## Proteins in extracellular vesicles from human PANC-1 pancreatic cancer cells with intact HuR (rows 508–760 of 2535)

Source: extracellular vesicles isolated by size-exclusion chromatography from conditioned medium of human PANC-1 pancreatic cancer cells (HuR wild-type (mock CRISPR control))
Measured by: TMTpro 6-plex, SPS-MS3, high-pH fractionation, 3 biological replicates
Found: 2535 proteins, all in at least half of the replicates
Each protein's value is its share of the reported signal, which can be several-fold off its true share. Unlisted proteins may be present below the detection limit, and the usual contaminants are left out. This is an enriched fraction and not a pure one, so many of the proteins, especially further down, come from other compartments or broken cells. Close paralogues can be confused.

508. CAPNS1, Calpain small subunit 1 | 0.035%
509. LMNA, Prelamin-A/C | 0.035%
510. PSMD1, 26S proteasome non-ATPase regulatory subunit 1 | 0.035%
511. GSPT1, Eukaryotic peptide chain release factor GTP-binding subunit ERF3A | 0.035%
512. RPL27, Large ribosomal subunit protein eL27 | 0.035%
513. NSF, Vesicle-fusing ATPase | 0.035%
514. RPL17, Large ribosomal subunit protein uL22 | 0.035%
515. CFL2, Cofilin-2 | 0.035%
516. ARHGDIA, Rho GDP-dissociation inhibitor 1 | 0.035%
517. EPS8, Epidermal growth factor receptor kinase substrate 8 | 0.035%
518. SEPTIN10, Septin-10 | 0.035%
519. CAPZB, F-actin-capping protein subunit beta | 0.035%
520. PRKAR2A, cAMP-dependent protein kinase type II-alpha regulatory subunit | 0.035%
521. HTATIP2, Protein HTATIP2 | 0.035%
522. BZW1, eIF5-mimic protein 2 | 0.035%
523. UBE2N, Ubiquitin-conjugating enzyme E2 N | 0.034%
524. TRIM25, E3 ubiquitin/ISG15 ligase TRIM25 | 0.034%
525. GDI1, Rab GDP dissociation inhibitor alpha | 0.034%
526. PTPRK, Receptor-type tyrosine-protein phosphatase kappa | 0.034%
527. SERINC5, Serine incorporator 5 | 0.034%
528. B2M, Beta-2-microglobulin | 0.034%
529. FHL2, Four and a half LIM domains protein 2 | 0.034%
530. EIF3CL, Eukaryotic translation initiation factor 3 subunit C-like protein | 0.034%
531. PTPRA, Receptor-type tyrosine-protein phosphatase alpha | 0.034%
532. AHNAK2, Protein AHNAK2 | 0.034%
533. OLA1, Obg-like ATPase 1 | 0.034%
534. PEBP1, Phosphatidylethanolamine-binding protein 1 | 0.034%
535. PSMC2, 26S proteasome regulatory subunit 7 | 0.033%
536. PXN, Paxillin | 0.033%
537. TTYH3, Protein tweety homolog 3 | 0.033%
538. STAT1, Signal transducer and activator of transcription 1-alpha/beta | 0.033%
539. IMPDH2, Inosine-5'-monophosphate dehydrogenase 2 | 0.033%
540. RPL31, Large ribosomal subunit protein eL31 | 0.033%
541. VCAN, Versican core protein | 0.033%
542. RPL21, Large ribosomal subunit protein eL21 | 0.033%
543. ARF5, ADP-ribosylation factor 5 | 0.032%
544. PSMC3, 26S proteasome regulatory subunit 6A | 0.032%
545. CHMP4B, Charged multivesicular body protein 4b | 0.032%
546. SDC4, Syndecan-4 | 0.032%
547. VWF, von Willebrand factor | 0.032%
548. DDAH2, Putative hydrolase DDAH2 | 0.032%
549. YWHAH, 14-3-3 protein eta | 0.032%
550. ITCH, E3 ubiquitin-protein ligase Itchy homolog | 0.032%
551. MAT2A, S-adenosylmethionine synthase isoform type-2 | 0.032%
552. EPHA7, Ephrin type-A receptor 7 | 0.032%
553. ACO1, Cytoplasmic aconitate hydratase | 0.032%
554. CAVIN1, Caveolae-associated protein 1 | 0.032%
555. RAB23, Ras-related protein Rab-23 | 0.032%
556. USO1, General vesicular transport factor p115 | 0.032%
557. DDAH1, N(G),N(G)-dimethylarginine dimethylaminohydrolase 1 | 0.032%
558. THBD, Thrombomodulin | 0.032%
559. ATP1B3, Sodium/potassium-transporting ATPase subunit beta-3 | 0.032%
560. ARPC1B, Actin-related protein 2/3 complex subunit 1B | 0.032%
561. RPS13, Small ribosomal subunit protein uS15 | 0.031%
562. HNRNPC, Heterogeneous nuclear ribonucleoproteins C1/C2 | 0.031%
563. MATN2, Matrilin-2 | 0.031%
564. EIF4G1, Eukaryotic translation initiation factor 4 gamma 1 | 0.031%
565. ASPN, Asporin | 0.031%
566. GPRC5C, G-protein coupled receptor family C group 5 member C | 0.031%
567. CAT, Catalase | 0.031%
568. IARS1, Isoleucine--tRNA ligase, cytoplasmic | 0.031%
569. IGSF8, Immunoglobulin superfamily member 8 | 0.031%
570. EXOC4, Exocyst complex component 4 | 0.031%
571. SLC7A1, High affinity cationic amino acid transporter 1 | 0.031%
572. ESD, S-formylglutathione hydrolase | 0.031%
573. SRI, Sorcin | 0.031%
574. PTP4A2, Protein tyrosine phosphatase type IVA 2 | 0.03%
575. ANTXR2, Anthrax toxin receptor 2 | 0.03%
576. EIF3L, Eukaryotic translation initiation factor 3 subunit L | 0.03%
577. CAPN5, Calpain-5 | 0.03%
578. DNM2, Dynamin-2 | 0.03%
579. RPS7, Small ribosomal subunit protein eS7 | 0.03%
580. SYNCRIP, Heterogeneous nuclear ribonucleoprotein Q | 0.03%
581. RPS6, Small ribosomal subunit protein eS6 | 0.03%
582. ADK, Adenosine kinase | 0.03%
583. GNB2, Guanine nucleotide-binding protein G(I)/G(S)/G(T) subunit beta-2 | 0.03%
584. UACA, Uveal autoantigen with coiled-coil domains and ankyrin repeats | 0.03%
585. FAM234A, Protein FAM234A | 0.03%
586. GNB1, Guanine nucleotide-binding protein G(I)/G(S)/G(T) subunit beta-1 | 0.03%
587. HNRNPK, Heterogeneous nuclear ribonucleoprotein K | 0.03%
588. CSF1, Macrophage colony-stimulating factor 1 | 0.029%
589. H2BC12, Histone H2B type 1-K | 0.029%
590. MAPK1, Mitogen-activated protein kinase 1 | 0.029%
591. EIF2S1, Eukaryotic translation initiation factor 2 subunit 1 | 0.029%
592. EXOC8, Exocyst complex component 8 | 0.029%
593. RPL15, Large ribosomal subunit protein eL15 | 0.029%
594. ADGRG6, Adhesion G-protein coupled receptor G6 | 0.029%
595. RPL6, Large ribosomal subunit protein eL6 | 0.029%
596. RPS20, Small ribosomal subunit protein uS10 | 0.029%
597. INPP5A, Inositol polyphosphate-5-phosphatase A | 0.029%
598. VASP, Vasodilator-stimulated phosphoprotein | 0.029%
599. EPHB4, Ephrin type-B receptor 4 | 0.029%
600. GSTM3, Glutathione S-transferase Mu 3 | 0.029%
601. CAPZA2, F-actin-capping protein subunit alpha-2 | 0.029%
602. VAMP7, Vesicle-associated membrane protein 7 | 0.029%
603. RPS10, Small ribosomal subunit protein eS10 | 0.029%
604. KTN1, Kinectin | 0.028%
605. CMBL, Carboxymethylenebutenolidase homolog | 0.028%
606. CNN2, Calponin-2 | 0.028%
607. TJP2, Tight junction protein 2 | 0.028%
608. GNAO1, Guanine nucleotide-binding protein G(o) subunit alpha | 0.028%
609. COPG1, Coatomer subunit gamma-1 | 0.028%
610. EIF2S3, Eukaryotic translation initiation factor 2 subunit 3 | 0.028%
611. PSMD13, 26S proteasome non-ATPase regulatory subunit 13 | 0.028%
612. CCN1, CCN family member 1 | 0.028%
613. P4HA1, Prolyl 4-hydroxylase subunit alpha-1 | 0.028%
614. F11R, Junctional adhesion molecule A | 0.028%
615. TPM3, Tropomyosin alpha-3 chain | 0.028%
616. RPLP0, Large ribosomal subunit protein uL10 | 0.028%
617. PTPN11, Tyrosine-protein phosphatase non-receptor type 11 | 0.028%
618. RPL4, Large ribosomal subunit protein uL4 | 0.028%
619. KIF4A, Chromosome-associated kinesin KIF4A | 0.028%
620. SBDS, Ribosome maturation protein SBDS | 0.028%
621. PLS1, Plastin-1 | 0.028%
622. LGALS8, Galectin-8 | 0.028%
623. RRM1, Ribonucleoside-diphosphate reductase large subunit | 0.028%
624. CUL1, Cullin-1 | 0.028%
625. DDB1, DNA damage-binding protein 1 | 0.028%
626. STEAP3, Metalloreductase STEAP3 | 0.028%
627. KRAS, GTPase KRas | 0.028%
628. RASA3, Ras GTPase-activating protein 3 | 0.028%
629. EHBP1L1, EH domain-binding protein 1-like protein 1 | 0.027%
630. PRDX6, Peroxiredoxin-6 | 0.027%
631. COL3A1, Collagen alpha-1(III) chain | 0.027%
632. AP2A2, AP-2 complex subunit alpha-2 | 0.027%
633. RPSA, Small ribosomal subunit protein uS2 | 0.027%
634. KATNAL2, Katanin p60 ATPase-containing subunit A-like 2 | 0.027%
635. STXBP2, Syntaxin-binding protein 2 | 0.027%
636. APLP2, Amyloid beta precursor like protein 2 | 0.027%
637. CASK, Peripheral plasma membrane protein CASK | 0.027%
638. EXOC2, Exocyst complex component 2 | 0.027%
639. CKAP5, Cytoskeleton-associated protein 5 | 0.027%
640. SERPINE1, Plasminogen activator inhibitor 1 | 0.027%
641. BZW2, eIF5-mimic protein 1 | 0.027%
642. NAPA, Alpha-soluble NSF attachment protein | 0.027%
643. EXOC3, Exocyst complex component 3 | 0.027%
644. SNX3, Sorting nexin-3 | 0.027%
645. NONO, Non-POU domain-containing octamer-binding protein | 0.027%
646. CPNE1, Copine-1 | 0.027%
647. DNAJC5, DnaJ homolog subfamily C member 5 | 0.026%
648. NAP1L1, Nucleosome assembly protein 1-like 1 | 0.026%
649. CDC42BPB, Serine/threonine-protein kinase MRCK beta | 0.026%
650. S100A13, Protein S100-A13 | 0.026%
651. EMB, Embigin | 0.026%
652. TM9SF4, Transmembrane 9 superfamily member 4 | 0.026%
653. RPL28, Large ribosomal subunit protein eL28 | 0.026%
654. ATP6V0D1, V-type proton ATPase subunit d 1 | 0.026%
655. SNX2, Sorting nexin-2 | 0.026%
656. ARF4, ADP-ribosylation factor 4 | 0.026%
657. HMGB1, High mobility group protein B1 | 0.026%
658. PSMC5, 26S proteasome regulatory subunit 8 | 0.026%
659. SOD1, Superoxide dismutase [Cu-Zn] | 0.026%
660. RPL5, Large ribosomal subunit protein uL18 | 0.026%
661. MARS1, Methionine--tRNA ligase, cytoplasmic | 0.026%
662. ATP13A3, Polyamine-transporting ATPase 13A3 | 0.026%
663. BAG2, BAG family molecular chaperone regulator 2 | 0.026%
664. COLEC10, Collectin-10 | 0.026%
665. GALE, UDP-glucose 4-epimerase | 0.026%
666. CD82, CD82 antigen | 0.026%
667. CDK1, Cyclin-dependent kinase 1 | 0.026%
668. PICALM, Phosphatidylinositol-binding clathrin assembly protein | 0.026%
669. OTUB1, Ubiquitin thioesterase OTUB1 | 0.025%
670. PHLDA1, Pleckstrin homology-like domain family A member 1 | 0.025%
671. ZNF185, Zinc finger protein 185 | 0.025%
672. SMS, Spermine synthase | 0.025%
673. SLC39A10, Zinc transporter ZIP10 | 0.025%
674. EIF4A3, Eukaryotic initiation factor 4A-III | 0.025%
675. NME1, Nucleoside diphosphate kinase A | 0.025%
676. COPB2, Coatomer subunit beta' | 0.025%
677. CD47, Leukocyte surface antigen CD47 | 0.025%
678. ETF1, Eukaryotic peptide chain release factor subunit 1 | 0.025%
679. SNTB2, Beta-2-syntrophin | 0.025%
680. CPNE3, Copine-3 | 0.025%
681. FARP1, FERM, ARHGEF and pleckstrin domain-containing protein 1 | 0.025%
682. HNRNPM, Heterogeneous nuclear ribonucleoprotein M | 0.025%
683. RAP1A, Ras-related protein Rap-1A | 0.025%
684. ZDHHC5, Palmitoyltransferase ZDHHC5 | 0.025%
685. PSMC6, 26S proteasome regulatory subunit 10B | 0.025%
686. OCLN, Occludin | 0.025%
687. PTX3, Pentraxin-related protein PTX3 | 0.024%
688. KPNA2, Importin subunit alpha-1 | 0.024%
689. EFR3A, Protein EFR3 homolog A | 0.024%
690. RPL27A, Large ribosomal subunit protein uL15 | 0.024%
691. ACTR1A, Alpha-centractin | 0.024%
692. RPL10, Large ribosomal subunit protein uL16 | 0.024%
693. BLVRA, Biliverdin reductase A | 0.024%
694. TSPAN14, Tetraspanin-14 | 0.024%
695. CD2AP, CD2-associated protein | 0.024%
696. ZYX, Zyxin | 0.024%
697. TXNDC17, Thioredoxin domain-containing protein 17 | 0.024%
698. RAB22A, Ras-related protein Rab-22A | 0.024%
699. CD46, Membrane cofactor protein | 0.024%
700. RPL26, Large ribosomal subunit protein uL24 | 0.024%
701. RAB31, Ras-related protein Rab-31 | 0.024%
702. SDK1, Protein sidekick-1 | 0.024%
703. SRGAP2, SLIT-ROBO Rho GTPase-activating protein 2 | 0.023%
704. PTGES3, Prostaglandin E synthase 3 | 0.023%
705. RPS17, Small ribosomal subunit protein eS17 | 0.023%
706. KIF20A, Kinesin-like protein KIF20A | 0.023%
707. ELOB, Elongin-B | 0.023%
708. TNPO3, Transportin-3 | 0.023%
709. HDLBP, Vigilin | 0.023%
710. DDX1, ATP-dependent RNA helicase DDX1 | 0.023%
711. TRIM28, Transcription intermediary factor 1-beta | 0.023%
712. GBF1, Golgi-specific brefeldin A-resistance guanine nucleotide exchange factor 1 | 0.023%
713. UBE2V1, Ubiquitin-conjugating enzyme E2 variant 1 | 0.023%
714. FBL, rRNA 2'-O-methyltransferase fibrillarin | 0.023%
715. PABPC1, Polyadenylate-binding protein 1 | 0.023%
716. RPL35A, Large ribosomal subunit protein eL33 | 0.023%
717. FTH1, Ferritin heavy chain | 0.023%
718. RSU1, Ras suppressor protein 1 | 0.023%
719. CD276, CD276 antigen | 0.022%
720. CHMP2A, Charged multivesicular body protein 2a | 0.022%
721. GIPC1, PDZ domain-containing protein GIPC1 | 0.022%
722. EPCAM, Epithelial cell adhesion molecule | 0.022%
723. PAFAH1B1, Platelet-activating factor acetylhydrolase IB subunit beta | 0.022%
724. RAB18, Ras-related protein Rab-18 | 0.022%
725. HUWE1, E3 ubiquitin-protein ligase HUWE1 | 0.022%
726. CPD, Carboxypeptidase D | 0.022%
727. CSNK2A1, Casein kinase II subunit alpha | 0.022%
728. RPN2, Dolichyl-diphosphooligosaccharide--protein glycosyltransferase subunit 2 | 0.022%
729. DNAH9, Dynein axonemal heavy chain 9 | 0.022%
730. PREP, Prolyl endopeptidase | 0.022%
731. LARS1, Leucine--tRNA ligase, cytoplasmic | 0.022%
732. CDC37, Hsp90 co-chaperone Cdc37 | 0.022%
733. SLC39A14, Metal cation symporter ZIP14 | 0.022%
734. RAB27B, Ras-related protein Rab-27B | 0.022%
735. LTA4H, Leukotriene A-4 hydrolase | 0.022%
736. EIF3F, Eukaryotic translation initiation factor 3 subunit F | 0.022%
737. MAPRE1, Microtubule-associated protein RP/EB family member 1 | 0.022%
738. CAPZA1, F-actin-capping protein subunit alpha-1 | 0.022%
739. DYNLL1, Dynein light chain 1, cytoplasmic | 0.022%
740. S100A8, Protein S100-A8 | 0.022%
741. CD70, CD70 antigen | 0.022%
742. MPZL1, Myelin protein zero-like protein 1 | 0.022%
743. ATP6V1A, V-type proton ATPase catalytic subunit A | 0.022%
744. GRHPR, Glyoxylate reductase/hydroxypyruvate reductase | 0.022%
745. GPR39, G-protein coupled receptor 39 | 0.022%
746. EIF3D, Eukaryotic translation initiation factor 3 subunit D | 0.021%
747. CLTA, Clathrin light chain A | 0.021%
748. ALDH9A1, 4-trimethylaminobutyraldehyde dehydrogenase | 0.021%
749. IDE, Insulin-degrading enzyme | 0.021%
750. PTTG1IP, Pituitary tumor-transforming gene 1 protein-interacting protein | 0.021%
751. AK1, Adenylate kinase isoenzyme 1 | 0.021%
752. LRRC57, Leucine-rich repeat-containing protein 57 | 0.021%
753. RGN, Regucalcin | 0.021%
754. FARSB, Phenylalanine--tRNA ligase beta subunit | 0.021%
755. PCBP2, Poly(rC)-binding protein 2 | 0.021%
756. DPYSL2, Dihydropyrimidinase-related protein 2 | 0.021%
757. SDC1, Syndecan-1 | 0.021%
758. PRKCA, Protein kinase C alpha type | 0.021%
759. CACYBP, Calcyclin-binding protein | 0.021%
760. NRAS, GTPase NRas | 0.021%